**Canis lupus Gelsolin (GSN)**

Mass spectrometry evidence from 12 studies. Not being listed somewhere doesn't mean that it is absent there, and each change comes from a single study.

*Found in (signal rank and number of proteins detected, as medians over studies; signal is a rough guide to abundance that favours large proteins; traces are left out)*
- mammary tumor — rank 16 of 2000 (1 study)
- cerebrospinal fluid — rank 16 of 1000 (1 study)
- endothelial colony-forming cells — rank 180 of 7200 (1 study)
- mammary gland stroma — rank 29 of 160 (1 study)
- blood plasma — rank 36 of 220 (1 study)
- MDCK cells (Canis lupus familiaris with Influenza A virus) — rank 94 of 1300 (1 study)
- SI-6 cells (Canis lupus familiaris with Influenza A virus) — rank 120 of 1300 (1 study)

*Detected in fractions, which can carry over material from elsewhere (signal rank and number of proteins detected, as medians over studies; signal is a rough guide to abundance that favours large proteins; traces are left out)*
- cerebrospinal fluid, extracellular vesicles — rank 10 of 670 (2 studies, 7 to 12)
- cerebrospinal fluid, SEC fraction 4 — rank 15 of 1100 (1 study)
- cerebrospinal fluid, depleted of abundant proteins — rank 17 of 1100 (1 study)
- cerebrospinal fluid, SEC fraction 5 — rank 24 of 1200 (1 study)
- proximal colon, mucus — rank 100 of 3200 (1 study)
- adipose-derived mesenchymal stem cells, culture medium — rank 46 of 580 (2 studies, 7 to 86)
- cecum, mucus — rank 100 of 2700 (1 study)
- distal colon, mucus — rank 130 of 3600 (1 study)
- MDCK cells, extracellular vesicles — rank 110 of 570 (1 study)
- blood serum, depleted of abundant proteins — rank 89 of 370 (1 study)
- ileum, mucus — rank 300 of 3100 (1 study)
- duodenum, mucus — rank 420 of 3300 (1 study)
- jejunum, mucus — rank 440 of 3500 (1 study)

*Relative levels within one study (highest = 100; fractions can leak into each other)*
- fractions of cerebrospinal fluid: whole 100, depleted of abundant proteins 75, SEC fraction 4 73, extracellular vesicles 64, down to SEC fraction 5 40